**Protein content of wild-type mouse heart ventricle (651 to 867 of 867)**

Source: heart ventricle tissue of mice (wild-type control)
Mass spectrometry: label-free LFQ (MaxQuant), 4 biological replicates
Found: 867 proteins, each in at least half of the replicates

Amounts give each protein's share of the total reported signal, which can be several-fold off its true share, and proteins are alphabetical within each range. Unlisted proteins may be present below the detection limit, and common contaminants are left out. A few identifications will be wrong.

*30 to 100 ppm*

| Gene | Description |
| --- | --- |
| Abcc9 | ATP-binding cassette sub-family C member 9 |
| Acad11 | Acyl-CoA dehydrogenase family member 11 |
| Aco1 | Cytoplasmic aconitate hydratase |
| Acot1/Acot6/Acot4 | Acyl-coenzyme A thioesterase 1 |
| Actn1 | Alpha-actinin-1 |
| Acy1 | Aminoacylase-1 |
| Agk | Acylglycerol kinase, mitochondrial |
| Agpat3 | 1-acyl-sn-glycerol-3-phosphate acyltransferase gamma |
| Anp32a/Anp32c | Acidic leucine-rich nuclear phosphoprotein 32 family member A |
| Ap2b1 | AP-2 complex subunit beta |
| Arl6ip5 | PRA1 family protein 3 |
| As3mt | Arsenite methyltransferase |
| Asph | Aspartyl/asparaginyl beta-hydroxylase |
| Atic | Bifunctional purine biosynthesis protein ATIC |
| Atp1b3 | Sodium/potassium-transporting ATPase subunit beta-3 |
| Bcs1l | Mitochondrial chaperone BCS1 |
| Bgn | Biglycan |
| Btf3l4 | Transcription factor BTF3 homolog 4 |
| Cand2 | Cullin-associated NEDD8-dissociated protein 2 |
| Capzb | F-actin-capping protein subunit beta |
| Cast | Calpastatin |
| Cct5 | T-complex protein 1 subunit epsilon |
| Ces1d | Carboxylesterase 1D |
| Cfh | Complement factor H |
| Clasp1 | CLIP-associating protein 1 |
| Clic1 | Chloride intracellular channel protein 1 |
| Cluh | Clustered mitochondria protein homolog |
| Col15a1 | Collagen alpha-1(XV) chain |
| Comt | Catechol O-methyltransferase |
| Cops4 | COP9 signalosome complex subunit 4 |
| Coq9 | Ubiquinone biosynthesis protein COQ9, mitochondrial |
| Cp | Ceruloplasmin |
| Crk | Adapter molecule crk |
| Csrp1 | Cysteine and glycine-rich protein 1 |
| Cuta | Protein CutA |
| Dglucy | D-glutamate cyclase, mitochondrial |
| Dnajc5 | DnaJ homolog subfamily C member 5 |
| Dpep1 | Dipeptidase 1 |
| Eif1/Eif1b | Eukaryotic translation initiation factor 1 |
| Eif4a1 | Eukaryotic initiation factor 4A-I |
| Ezr | Ezrin |
| Fabp5 | Fatty acid-binding protein 5 |
| Fah | Fumarylacetoacetase |
| Fetub | Fetuin-B |
| Fhl1 | Four and a half LIM domains protein 1 |
| Fsip2 | Fibrous sheath-interacting protein 2 |
| Fyco1 | FYVE and coiled-coil domain-containing protein 1 |
| Gfm2 | Ribosome-releasing factor 2, mitochondrial |
| Glo1 | Lactoylglutathione lyase |
| Gpc1 | Glypican-1 |
| Hibadh | 3-hydroxyisobutyrate dehydrogenase, mitochondrial |
| Hsp90aa1 | Heat shock protein HSP 90-alpha |
| Hspb7 | Heat shock protein beta-7 |
| Isca2 | Iron-sulfur cluster assembly 2 homolog, mitochondrial |
| Itgb1 | Integrin beta-1 |
| Itpa | Inosine triphosphate pyrophosphatase |
| Kpnb1 | Importin subunit beta-1 |
| Lama5 | Laminin subunit alpha-5 |
| Lap3 | Cytosol aminopeptidase |
| Lars2 | Probable leucine--tRNA ligase, mitochondrial |
| Lmod2 | Leiomodin-2 |
| Lpl | Lipoprotein lipase |
| Mapt | Microtubule-associated protein tau |
| Mcat | Malonyl-CoA-acyl carrier protein transacylase, mitochondrial |
| Mdp1 | Magnesium-dependent phosphatase 1 |
| Mlip | Muscular LMNA-interacting protein |
| Mrpl10 | Large ribosomal subunit protein uL10m |
| Mrps31 | Small ribosomal subunit protein mS31 |
| Myh3 | Myosin-3 |
| Myl6 | Myosin light polypeptide 6 |
| Myo1c | Unconventional myosin-Ic |
| Nap1l4 | Nucleosome assembly protein 1-like 4 |
| Ndufa4 | Cytochrome c oxidase subunit NDUFA4 |
| Nedd4 | E3 ubiquitin-protein ligase NEDD4 |
| Nfs1 | Cysteine desulfurase |
| Ola1 | Obg-like ATPase 1 |
| Opa1 | Dynamin-like GTPase OPA1, mitochondrial |
| Oplah | 5-oxoprolinase |
| Oxsm | 3-oxoacyl-[acyl-carrier-protein] synthase, mitochondrial |
| P4hb | Protein disulfide-isomerase |
| Pacsin3 | Protein kinase C and casein kinase II substrate protein 3 |
| Pgls | 6-phosphogluconolactonase |
| Pitpna | Phosphatidylinositol transfer protein alpha isoform |
| Plg | Plasminogen |
| Pmpcb | Mitochondrial-processing peptidase subunit beta |
| Por | NADPH--cytochrome P450 reductase |
| Ppm1b | Protein phosphatase 1B |
| Ppp1r12b | Protein phosphatase 1 regulatory subunit 12B |
| Ppp5c | Serine/threonine-protein phosphatase 5 |
| Prdx1 | Peroxiredoxin-1 |
| Psma6 | Proteasome subunit alpha type-6 |
| Psmc3 | 26S proteasome regulatory subunit 6A |
| Psmc5 | 26S proteasome regulatory subunit 8 |
| Psmd1 | 26S proteasome non-ATPase regulatory subunit 1 |
| Psmd12 | 26S proteasome non-ATPase regulatory subunit 12 |
| Psmd2 | 26S proteasome non-ATPase regulatory subunit 2 |
| Psmd4 | 26S proteasome non-ATPase regulatory subunit 4 |
| Purb | Transcriptional regulator protein Pur-beta |
| Rpl13a | Large ribosomal subunit protein uL13 |
| Rpl18 | Large ribosomal subunit protein eL18 |
| Rplp2 | Large ribosomal subunit protein P2 |
| Rps17 | Small ribosomal subunit protein eS17 |
| Rps7 | Small ribosomal subunit protein eS7 |
| Serpinb6b | Serpin domain-containing protein |
| Sgca | Alpha-sarcoglycan |
| Sgcb | Beta-sarcoglycan |
| Slc4a1 | Band 3 anion transport protein |
| Smtn | Smoothelin |
| Spta1 | Spectrin alpha chain, erythrocytic 1 |
| Synpo2 | Synaptopodin-2 |
| Tmed2 | Transmembrane emp24 domain-containing protein 2 |
| Ttr | Transthyretin |
| Tubb6 | Tubulin beta-6 chain |
| Txnrd1 | Thioredoxin reductase 1, cytoplasmic |
| Ubap2l | Ubiquitin-associated protein 2-like |
| Uchl3/Uchl4 | Ubiquitin carboxyl-terminal hydrolase isozyme L3 |
| Zmpste24 | CAAX prenyl protease 1 homolog |

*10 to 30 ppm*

| Gene | Name |
| --- | --- |
| Acsf2 | Medium-chain acyl-CoA ligase ACSF2, mitochondrial |
| Acsf3 | Malonate--CoA ligase ACSF3, mitochondrial |
| Actn4 | Alpha-actinin-4 |
| Ahsa1 | Activator of 90 kDa heat shock protein ATPase homolog 1 |
| Apoh | Beta-2-glycoprotein 1 |
| Arpc2 | Actin-related protein 2/3 complex subunit 2 |
| Atp5pf | ATP synthase peripheral stalk subunit F6, mitochondrial |
| Cap1 | Adenylyl cyclase-associated protein 1 |
| Capg | Macrophage-capping protein |
| Cct3 | T-complex protein 1 subunit gamma |
| Cdh13 | Cadherin-13 |
| Cobll1 | Cordon-bleu protein-like 1 |
| Cox7a2l | Cytochrome c oxidase subunit 7A2-like, mitochondrial |
| Cpped1 | Serine/threonine-protein phosphatase CPPED1 |
| Dars1 | Aspartate--tRNA ligase, cytoplasmic |
| Dctn1 | Dynactin subunit 1 |
| Dctn2 | Dynactin subunit 2 |
| Dctn4 | Dynactin subunit 4 |
| Ddx3y/D1Pas1 | ATP-dependent RNA helicase DDX3Y |
| Dgkq | Diacylglycerol kinase theta |
| Ecsit | Evolutionarily conserved signaling intermediate in Toll pathway, mitochondrial |
| Fkbp4 | Peptidyl-prolyl cis-trans isomerase FKBP4 |
| Flot1 | Flotillin-1 |
| Gcat | 2-amino-3-ketobutyrate coenzyme A ligase, mitochondrial |
| Gda | Guanine deaminase |
| Get3 | ATPase GET3 |
| Gk | Glycerol kinase |
| Gls | Glutaminase kidney isoform, mitochondrial |
| Gsn | Gelsolin |
| H2ac12/H2aj/H2ac15/… | Histone H2A type 1-H |
| Hccs | Holocytochrome c-type synthase |
| Hnrnpul2 | Heterogeneous nuclear ribonucleoprotein U-like protein 2 |
| Hspb6 | Heat shock protein beta-6 |
| Lamtor5 | Ragulator complex protein LAMTOR5 |
| Lmo7 | Lmo7 protein |
| Macf1 | Microtubule-actin cross-linking factor 1, isoforms 1/2/3/4 |
| Mcts1 | Malignant T-cell-amplified sequence 1 |
| Mfn1 | Mitofusin-1 |
| Mrps25 | Small ribosomal subunit protein mS25 |
| Msrb3 | Methionine-R-sulfoxide reductase B3, mitochondrial |
| Mtarc2 | Mitochondrial amidoxime reducing component 2 |
| Mtif2 | Translation initiation factor IF-2, mitochondrial |
| Myot | Myotilin |
| Nae1 | NEDD8-activating enzyme E1 regulatory subunit |
| Nit1 | Deaminated glutathione amidase |
| Nlrx1 | NLR family member X1 |
| Npepl1 | Probable aminopeptidase NPEPL1 |
| Pafah1b1 | Platelet-activating factor acetylhydrolase IB subunit beta |
| Pcyox1 | Prenylcysteine oxidase 1 |
| Pex19 | Peroxisomal biogenesis factor 19 |
| Phyhd1 | Phytanoyl-CoA dioxygenase domain-containing protein 1 |
| Plin5 | Perilipin-5 |
| Ppid | Peptidyl-prolyl cis-trans isomerase D |
| Pptc7 | Protein phosphatase PTC7 homolog |
| Psma1 | Proteasome subunit alpha type-1 |
| Psma4 | Proteasome subunit alpha type-4 |
| Puf60 | Poly(U)-binding-splicing factor PUF60 |
| Rab10 | Ras-related protein Rab-10 |
| Rab14 | Ras-related protein Rab-14 |
| Rab18 | Ras-related protein Rab-18 |
| Rpl7a | Large ribosomal subunit protein eL8 |
| Rps10 | Small ribosomal subunit protein eS10 |
| Rps12 | Small ribosomal subunit protein eS12 |
| Rtn2 | Reticulon-2 |
| Rtn4 | Reticulon-4 |
| Sacs | Sacsin |
| Slc12a7 | Solute carrier family 12 member 7 |
| Speg | Striated muscle-specific serine/threonine-protein kinase |
| Strap | Serine-threonine kinase receptor-associated protein |
| Svil | Supervillin |
| Syncrip | Heterogeneous nuclear ribonucleoprotein Q |
| Timm10 | Mitochondrial import inner membrane translocase subunit Tim10 |
| Tmem65 | Transmembrane protein 65 |

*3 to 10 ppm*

| Gene name | Name |
| --- | --- |
| Aarsd1 | Alanyl-tRNA editing protein Aarsd1 |
| Blvrb | Flavin reductase (NADPH) |
| Cadps2 | Calcium-dependent secretion activator 2 |
| Ddx1 | ATP-dependent RNA helicase DDX1 |
| Ehbp1l1 | EH domain-binding protein 1-like protein 1 |
| Fn1 | Fibronectin |
| Grhpr | Glyoxylate reductase/hydroxypyruvate reductase |
| Hars2 | Histidine--tRNA ligase, mitochondrial |
| Hdlbp | Vigilin |
| Hspb8 | Heat shock protein beta-8 |
| Inpp5a | Inositol polyphosphate-5-phosphatase A |
| Kpna3 | Importin subunit alpha-4 |
| Lta4h | Leukotriene A-4 hydrolase |
| Myzap | Myocardial zonula adherens protein |
| Palld | Palladin |
| Psmc2 | 26S proteasome regulatory subunit 7 |
| Spag9 | C-Jun-amino-terminal kinase-interacting protein 4 |
| Stoml2 | Stomatin-like protein 2, mitochondrial |
| Tnni3k | Serine/threonine-protein kinase TNNI3K |

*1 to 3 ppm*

| Gene name | Description |
| --- | --- |
| Atp5f1e | ATP synthase F(1) complex subunit epsilon, mitochondrial |
| Atp5if1 | ATPase inhibitor, mitochondrial |
| Ccdc141 | Coiled-coil domain-containing protein 141 |
| Hrc | Histidine-rich Ca2+ binding protein |
| Iqgap1 | Ras GTPase-activating-like protein IQGAP1 |
| Numa1 | Nuclear mitotic apparatus protein 1 |

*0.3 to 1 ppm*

| Gene | Name |
| --- | --- |
| Mfhas1 | Malignant fibrous histiocytoma-amplified sequence 1 homolog |
| Rrbp1 | Ribosome-binding protein 1 |